G protein-coupled receptor kinase interacting ArfGAP 2 (GIT2), Equus caballus [ENSECAP00000006904]

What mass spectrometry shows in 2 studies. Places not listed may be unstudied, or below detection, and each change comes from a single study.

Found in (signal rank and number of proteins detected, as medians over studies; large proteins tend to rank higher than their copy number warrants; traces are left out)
* common digital extensor tendon [#2400 of 3800 (1 study)]
* left atrium [#2600 of 4500 (1 study)]
* right ventricle [#2700 of 4600 (1 study)]
* superficial digital flexor tendon [#2700 of 4600 (1 study)]
* left ventricle [#2700 of 4500 (1 study)]
* right atrium [#2900 of 4800 (1 study)]
* deep digital flexor tendon [#2700 of 3900 (1 study)]